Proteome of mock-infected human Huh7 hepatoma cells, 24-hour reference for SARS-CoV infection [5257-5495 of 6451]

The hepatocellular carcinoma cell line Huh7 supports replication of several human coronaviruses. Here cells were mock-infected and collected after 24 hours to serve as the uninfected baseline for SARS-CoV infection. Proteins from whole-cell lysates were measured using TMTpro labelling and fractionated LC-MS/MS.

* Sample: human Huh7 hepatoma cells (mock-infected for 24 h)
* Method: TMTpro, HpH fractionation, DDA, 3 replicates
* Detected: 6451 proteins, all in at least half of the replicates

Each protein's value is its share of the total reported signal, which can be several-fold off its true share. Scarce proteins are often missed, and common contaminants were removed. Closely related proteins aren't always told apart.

5257. STRN4 (Striatin-4); 10 ppm
5258. TK1 (Thymidine kinase, cytosolic); 10 ppm
5259. ZWINT (Outer kinetochore KNL1 complex subunit ZWINT); 10 ppm
5260. ST3GAL6 (Type 2 lactosamine alpha-2,3-sialyltransferase); 10 ppm
5261. VWA1 (von Willebrand factor A domain-containing protein 1); 10 ppm
5262. NR2C2AP (Nuclear receptor 2C2-associated protein); 10 ppm
5263. RNF181 (E3 ubiquitin-protein ligase RNF181); 10 ppm
5264. PPP1R12C (Protein phosphatase 1 regulatory subunit 12C); 10 ppm
5265. PKMYT1 (Membrane-associated tyrosine- and threonine-specific cdc2-inhibitory kinase); 10 ppm
5266. XPO6 (Exportin-6); 10 ppm
5267. MEF2D (Myocyte-specific enhancer factor 2D); 10 ppm
5268. RPL3L (Ribosomal protein uL3-like); 10 ppm
5269. RNF170 (E3 ubiquitin-protein ligase RNF170); 10 ppm
5270. TTL (Tubulin--tyrosine ligase); 9.9 ppm
5271. PPP1CB (Serine/threonine-protein phosphatase PP1-beta catalytic subunit); 9.9 ppm
5272. BNIP3L (BCL2/adenovirus E1B 19 kDa protein-interacting protein 3-like); 9.9 ppm
5273. RAB3B (Ras-related protein Rab-3B); 9.9 ppm
5274. NAGS (N-acetylglutamate synthase, mitochondrial); 9.9 ppm
5275. ENPP3 (Ectonucleotide pyrophosphatase/phosphodiesterase family member 3); 9.9 ppm
5276. GRK5 (G protein-coupled receptor kinase 5); 9.9 ppm
5277. ISCA2 (Iron-sulfur cluster assembly 2 homolog, mitochondrial); 9.9 ppm
5278. ANGPTL3 (Angiopoietin-related protein 3); 9.9 ppm
5279. GSDMD (Gasdermin-D); 9.9 ppm
5280. BHMT2 (S-methylmethionine--homocysteine S-methyltransferase BHMT2); 9.9 ppm
5281. PEX10 (Peroxisome biogenesis factor 10); 9.9 ppm
5282. GRB7 (Growth factor receptor-bound protein 7); 9.9 ppm
5283. DOCK6 (Dedicator of cytokinesis protein 6); 9.8 ppm
5284. RNASEH2C (Ribonuclease H2 subunit C); 9.8 ppm
5285. TAB3 (TGF-beta-activated kinase 1 and MAP3K7-binding protein 3); 9.8 ppm
5286. SERINC1 (Serine incorporator 1); 9.8 ppm
5287. EXOC6B (Exocyst complex component 6B); 9.8 ppm
5288. TAOK3 (Serine/threonine-protein kinase TAO3); 9.8 ppm
5289. MLST8 (Target of rapamycin complex subunit LST8); 9.7 ppm
5290. LMF1 (Lipase maturation factor 1); 9.7 ppm
5291. FGFR3 (Fibroblast growth factor receptor 3); 9.7 ppm
5292. TBL1X (F-box-like/WD repeat-containing protein TBL1X); 9.7 ppm
5293. UBE2C (Ubiquitin-conjugating enzyme E2 C); 9.7 ppm
5294. BLOC1S2 (Biogenesis of lysosome-related organelles complex 1 subunit 2); 9.7 ppm
5295. DHX40 (Probable ATP-dependent RNA helicase DHX40); 9.7 ppm
5296. SHANK2 (SH3 and multiple ankyrin repeat domains protein 2); 9.7 ppm
5297. POP7 (Ribonuclease P protein subunit p20); 9.7 ppm
5298. RHOT1 (Mitochondrial Rho GTPase 1); 9.7 ppm
5299. PEDS1 (Plasmanylethanolamine desaturase 1); 9.7 ppm
5300. CHCHD4 (Mitochondrial intermembrane space import and assembly protein 40); 9.7 ppm
5301. TBC1D20 (TBC1 domain family member 20); 9.7 ppm
5302. RMI2 (RecQ-mediated genome instability protein 2); 9.7 ppm
5303. WDR45B (WD repeat domain phosphoinositide-interacting protein 3); 9.6 ppm
5304. PLA2G7 (Platelet-activating factor acetylhydrolase); 9.6 ppm
5305. C11orf68 (UPF0696 protein C11orf68); 9.6 ppm
5306. MMGT1 (ER membrane protein complex subunit 5); 9.6 ppm
5307. ZNF622 (Cytoplasmic 60S subunit biogenesis factor ZNF622); 9.6 ppm
5308. ZZZ3 (ZZ-type zinc finger-containing protein 3); 9.6 ppm
5309. ATF2 (Cyclic AMP-dependent transcription factor ATF-2); 9.6 ppm
5310. SLC35B3 (Adenosine 3'-phospho 5'-phosphosulfate transporter 2); 9.5 ppm
5311. NUDT2 (Bis(5'-nucleosyl)-tetraphosphatase [asymmetrical]); 9.5 ppm
5312. CLCN6 (H(+)/Cl(-) exchange transporter 6); 9.5 ppm
5313. B4GALT3 (Beta-1,4-galactosyltransferase 3); 9.5 ppm
5314. ENPP4 (Bis(5'-adenosyl)-triphosphatase ENPP4); 9.5 ppm
5315. GRAMD1A (Protein Aster-A); 9.5 ppm
5316. NKAPL (NKAP-like protein); 9.5 ppm
5317. MTFMT (Methionyl-tRNA formyltransferase, mitochondrial); 9.5 ppm
5318. C1GALT1 (Glycoprotein-N-acetylgalactosamine 3-beta-galactosyltransferase 1); 9.5 ppm
5319. CTTNBP2NL (CTTNBP2 N-terminal-like protein); 9.5 ppm
5320. USP32 (Ubiquitin carboxyl-terminal hydrolase 32); 9.5 ppm
5321. STARD7 (StAR-related lipid transfer protein 7, mitochondrial); 9.5 ppm
5322. RXRA (Retinoic acid receptor RXR-alpha); 9.5 ppm
5323. RMDN2 (Regulator of microtubule dynamics protein 2); 9.5 ppm
5324. PKD2 (Polycystin-2); 9.5 ppm
5325. L3MBTL2 (Lethal(3)malignant brain tumor-like protein 2); 9.5 ppm
5326. VTI1A (Vesicle transport through interaction with t-SNAREs homolog 1A); 9.5 ppm
5327. CASKIN2 (Caskin-2); 9.5 ppm
5328. TNS1 (Tensin-1); 9.5 ppm
5329. HDHD2 (Haloacid dehalogenase-like hydrolase domain-containing protein 2); 9.4 ppm
5330. RNF13 (E3 ubiquitin-protein ligase RNF13); 9.4 ppm
5331. MTRES1 (Mitochondrial transcription rescue factor 1); 9.4 ppm
5332. JADE3 (Protein Jade-3); 9.4 ppm
5333. LGALS1 (Galectin-1); 9.4 ppm
5334. CNST (Consortin); 9.4 ppm
5335. GREB1L (GREB1-like protein); 9.4 ppm
5336. ZFP36L1 (mRNA decay activator protein ZFP36L1); 9.4 ppm
5337. SIRT1 (NAD-dependent protein deacetylase sirtuin-1); 9.4 ppm
5338. AGAP3 (Arf-GAP with GTPase, ANK repeat and PH domain-containing protein 3); 9.3 ppm
5339. LYRM2 (LYR motif-containing protein 2); 9.3 ppm
5340. MASP1 (Mannan-binding lectin serine protease 1); 9.3 ppm
5341. IVNS1ABP (Influenza virus NS1A-binding protein); 9.3 ppm
5342. PRR12 (Proline-rich protein 12); 9.3 ppm
5343. SCGN (Secretagogin); 9.3 ppm
5344. CD44 (CD44 antigen); 9.3 ppm
5345. MRM2 (rRNA methyltransferase 2, mitochondrial); 9.3 ppm
5346. RIMOC1 (RAB7A-interacting MON1-CCZ1 complex subunit 1); 9.3 ppm
5347. MYADM (Myeloid-associated differentiation marker); 9.3 ppm
5348. TSC2 (Tuberin); 9.3 ppm
5349. BORCS6 (BLOC-1-related complex subunit 6); 9.3 ppm
5350. SRP19 (Signal recognition particle 19 kDa protein); 9.3 ppm
5351. SMARCAL1 (SWI/SNF-related matrix-associated actin-dependent regulator of chromatin subfamily A-like protein 1); 9.3 ppm
5352. PPP1R11 (E3 ubiquitin-protein ligase PPP1R11); 9.2 ppm
5353. HERC1 (Probable E3 ubiquitin-protein ligase HERC1); 9.2 ppm
5354. SORCS2 (VPS10 domain-containing receptor SorCS2); 9.2 ppm
5355. SLC39A11 (Zinc transporter ZIP11); 9.2 ppm
5356. TRAPPC14 (Trafficking protein particle complex subunit 14); 9.2 ppm
5357. TRMT11 (tRNA (guanine(10)-N(2))-methyltransferase TRMT11); 9.2 ppm
5358. SEPTIN5 (Septin-5); 9.2 ppm
5359. EYA3 (Protein phosphatase EYA3); 9.2 ppm
5360. TBC1D25 (TBC1 domain family member 25); 9.1 ppm
5361. FBXO38 (F-box only protein 38); 9.1 ppm
5362. EIF1AD (Probable RNA-binding protein EIF1AD); 9.1 ppm
5363. BUB1 (Mitotic checkpoint serine/threonine-protein kinase BUB1); 9.1 ppm
5364. MED25 (Mediator of RNA polymerase II transcription subunit 25); 9.1 ppm
5365. ATP13A3 (Polyamine-transporting ATPase 13A3); 9.1 ppm
5366. ABL1 (Tyrosine-protein kinase ABL1); 9.1 ppm
5367. MGAT5 (Alpha-1,6-mannosylglycoprotein 6-beta-N-acetylglucosaminyltransferase A); 9.1 ppm
5368. CUTC (Copper homeostasis protein cutC homolog); 9.1 ppm
5369. SMIM8 (Small integral membrane protein 8); 9.1 ppm
5370. UTP23 (rRNA-processing protein UTP23 homolog); 9.1 ppm
5371. UVSSA (UV-stimulated scaffold protein A); 9 ppm
5372. POMGNT1 (Protein O-linked-mannose beta-1,2-N-acetylglucosaminyltransferase 1); 9 ppm
5373. NKIRAS2 (NF-kappa-B inhibitor-interacting Ras-like protein 2); 9 ppm
5374. LLGL2 (LLGL scribble cell polarity complex component 2); 9 ppm
5375. EEF1A2 (Elongation factor 1-alpha 2); 9 ppm
5376. PIP4K2B (Phosphatidylinositol 5-phosphate 4-kinase type-2 beta); 9 ppm
5377. LIPT2 (Octanoyl-[acyl-carrier-protein]:protein N-octanoyltransferase LIPT2, mitochondrial); 9 ppm
5378. NOP10 (H/ACA ribonucleoprotein complex subunit 3); 9 ppm
5379. R3HDM1 (R3H domain-containing protein 1); 9 ppm
5380. MAX (Protein max); 9 ppm
5381. XPR1 (Solute carrier family 53 member 1); 9 ppm
5382. TM7SF2 (Delta(14)-sterol reductase TM7SF2); 8.9 ppm
5383. SPPL2B (Signal peptide peptidase-like 2B); 8.9 ppm
5384. STEAP2 (Metalloreductase STEAP2); 8.9 ppm
5385. MYO1F (Unconventional myosin-If); 8.9 ppm
5386. CNOT6 (CCR4-NOT transcription complex subunit 6); 8.9 ppm
5387. RFX5 (DNA-binding protein RFX5); 8.9 ppm
5388. TERF1 (Telomeric repeat-binding factor 1); 8.9 ppm
5389. SLC35B1 (Solute carrier family 35 member B1); 8.9 ppm
5390. ZBTB11 (Zinc finger and BTB domain-containing protein 11); 8.9 ppm
5391. ADAM17 (Disintegrin and metalloproteinase domain-containing protein 17); 8.9 ppm
5392. EXT2 (Exostosin-2); 8.9 ppm
5393. TRAPPC1 (Trafficking protein particle complex subunit 1); 8.8 ppm
5394. CASP10 (Caspase-10); 8.8 ppm
5395. UXT (Protein UXT); 8.8 ppm
5396. PICK1 (PRKCA-binding protein); 8.8 ppm
5397. DHX34 (Probable ATP-dependent RNA helicase DHX34); 8.8 ppm
5398. PPL (Periplakin); 8.8 ppm
5399. CNNM2 (Metal transporter CNNM2); 8.8 ppm
5400. SIPA1 (Signal-induced proliferation-associated protein 1); 8.8 ppm
5401. SELENOT (Thioredoxin reductase-like selenoprotein T); 8.7 ppm
5402. DMXL2 (DmX-like protein 2); 8.7 ppm
5403. TAF12 (Transcription initiation factor TFIID subunit 12); 8.7 ppm
5404. CHPF (Chondroitin sulfate synthase 2); 8.7 ppm
5405. CEP76 (Centrosomal protein of 76 kDa); 8.7 ppm
5406. TDP1 (Tyrosyl-DNA phosphodiesterase 1); 8.7 ppm
5407. SLC23A2 (Solute carrier family 23 member 2); 8.7 ppm
5408. VEZF1 (Vascular endothelial zinc finger 1); 8.7 ppm
5409. TRADD (Tumor necrosis factor receptor type 1-associated DEATH domain protein); 8.7 ppm
5410. TSC22D4 (TSC22 domain family protein 4); 8.7 ppm
5411. F10 (Coagulation factor X); 8.6 ppm
5412. ARFRP1 (ADP-ribosylation factor-related protein 1); 8.6 ppm
5413. PROC (Vitamin K-dependent protein C); 8.6 ppm
5414. SCYL3 (Protein-associating with the carboxyl-terminal domain of ezrin); 8.6 ppm
5415. STAMBP (STAM-binding protein); 8.6 ppm
5416. HAUS2 (HAUS augmin-like complex subunit 2); 8.6 ppm
5417. KBTBD2 (Kelch repeat and BTB domain-containing protein 2); 8.6 ppm
5418. OTUD6B (Deubiquitinase OTUD6B); 8.6 ppm
5419. HMCES (Abasic site processing protein HMCES); 8.6 ppm
5420. ANKRD54 (Ankyrin repeat domain-containing protein 54); 8.6 ppm
5421. MBD1 (Methyl-CpG-binding domain protein 1); 8.6 ppm
5422. MICU2 (Calcium uptake protein 2, mitochondrial); 8.6 ppm
5423. SLC30A5 (Proton-coupled zinc antiporter SLC30A5); 8.6 ppm
5424. MRTFB (Myocardin-related transcription factor B); 8.5 ppm
5425. AGO1 (Protein argonaute-1); 8.5 ppm
5426. OSBPL10 (Oxysterol-binding protein-related protein 10); 8.5 ppm
5427. TSC22D2 (TSC22 domain family protein 2); 8.5 ppm
5428. RAD9A (Cell cycle checkpoint control protein RAD9A); 8.5 ppm
5429. CAB39L (Calcium-binding protein 39-like); 8.5 ppm
5430. AMFR (E3 ubiquitin-protein ligase AMFR); 8.5 ppm
5431. VMA21 (Vacuolar ATPase assembly integral membrane protein VMA21); 8.5 ppm
5432. CLK3 (Dual specificity protein kinase CLK3); 8.5 ppm
5433. NTHL1 (Endonuclease III-like protein 1); 8.5 ppm
5434. CDK11A (Cyclin-dependent kinase 11A); 8.5 ppm
5435. COA1 (Cytochrome c oxidase assembly factor 1 homolog); 8.5 ppm
5436. TPRN (Taperin); 8.5 ppm
5437. TIGAR (Fructose-2,6-bisphosphatase TIGAR); 8.5 ppm
5438. FBXO28 (F-box only protein 28); 8.4 ppm
5439. LGALSL (Galectin-related protein); 8.4 ppm
5440. KSR1 (Kinase suppressor of Ras 1); 8.4 ppm
5441. DNPH1 (5-hydroxymethyl-dUMP N-hydrolase); 8.4 ppm
5442. PIBF1 (Progesterone-induced-blocking factor 1); 8.4 ppm
5443. MRPL34 (Large ribosomal subunit protein bL34m); 8.4 ppm
5444. RPIA (Ribose-5-phosphate isomerase); 8.4 ppm
5445. CAPN2 (Calpain-2 catalytic subunit); 8.4 ppm
5446. PTPN3 (Tyrosine-protein phosphatase non-receptor type 3); 8.4 ppm
5447. INO80E (INO80 complex subunit E); 8.4 ppm
5448. MRPL32 (Large ribosomal subunit protein bL32m); 8.4 ppm
5449. MRPL54 (Large ribosomal subunit protein mL54); 8.4 ppm
5450. CEP131 (Centrosomal protein of 131 kDa); 8.4 ppm
5451. CASTOR2 (Cytosolic arginine sensor for mTORC1 subunit 2); 8.4 ppm
5452. SLC29A2 (Equilibrative nucleoside transporter 2); 8.4 ppm
5453. GID8 (Glucose-induced degradation protein 8 homolog); 8.3 ppm
5454. GMNN (Geminin); 8.3 ppm
5455. KIFAP3 (Kinesin-associated protein 3); 8.3 ppm
5456. KIF20B (Kinesin-like protein KIF20B); 8.3 ppm
5457. TLN2 (Talin-2); 8.3 ppm
5458. GIGYF1 (GRB10-interacting GYF protein 1); 8.3 ppm
5459. CYTH1 (Cytohesin-1); 8.3 ppm
5460. PMM1 (Phosphomannomutase 1); 8.3 ppm
5461. LRP5 (Low-density lipoprotein receptor-related protein 5); 8.3 ppm
5462. DCUN1D3 (DCN1-like protein 3); 8.3 ppm
5463. PUS3 (tRNA pseudouridine(38/39) synthase); 8.2 ppm
5464. FIGNL2 (Fidgetin-like protein 2); 8.2 ppm
5465. DIAPH2 (Protein diaphanous homolog 2); 8.2 ppm
5466. PTPN6 (Tyrosine-protein phosphatase non-receptor type 6); 8.2 ppm
5467. USF2 (Upstream stimulatory factor 2); 8.2 ppm
5468. BACH1 (Transcription regulator protein BACH1); 8.2 ppm
5469. TOP3B (DNA topoisomerase 3-beta-1); 8.2 ppm
5470. SAMD4B (Protein Smaug homolog 2); 8.2 ppm
5471. SGTB (Small glutamine-rich tetratricopeptide repeat-containing protein beta); 8.2 ppm
5472. GNAI1 (Guanine nucleotide-binding protein G(i) subunit alpha-1); 8.2 ppm
5473. HSD17B8 ((3R)-3-hydroxyacyl-CoA dehydrogenase); 8.1 ppm
5474. ORMDL2 (ORM1-like protein 2); 8.1 ppm
5475. GPHN (Gephyrin); 8.1 ppm
5476. RLIG1 (RNA ligase 1); 8.1 ppm
5477. THBS1 (Thrombospondin-1); 8.1 ppm
5478. AFF1 (AF4/FMR2 family member 1); 8.1 ppm
5479. KIF18A (Kinesin-like protein KIF18A); 8.1 ppm
5480. USP8 (Ubiquitin carboxyl-terminal hydrolase 8); 8.1 ppm
5481. CD302 (CD302 antigen); 8.1 ppm
5482. BOD1 (Biorientation of chromosomes in cell division protein 1); 8.1 ppm
5483. PPP2R5E (Serine/threonine-protein phosphatase 2A 56 kDa regulatory subunit epsilon isoform); 8 ppm
5484. BRAF (Serine/threonine-protein kinase B-raf); 8 ppm
5485. EEF1AKMT2 (EEF1A lysine methyltransferase 2); 8 ppm
5486. SEC16B (Protein transport protein Sec16B); 8 ppm
5487. TANK (TRAF family member-associated NF-kappa-B activator); 8 ppm
5488. RLF (Zinc finger protein Rlf); 8 ppm
5489. THRB (Thyroid hormone receptor beta); 8 ppm
5490. PDLIM2 (PDZ and LIM domain protein 2); 8 ppm
5491. DERL2 (Derlin-2); 8 ppm
5492. RPP40 (Ribonuclease P protein subunit p40); 8 ppm
5493. MKRN3 (E3 ubiquitin-protein ligase makorin-3); 8 ppm
5494. VKORC1 (Vitamin K epoxide reductase complex subunit 1); 7.9 ppm
5495. STK32C (Serine/threonine-protein kinase 32C); 7.9 ppm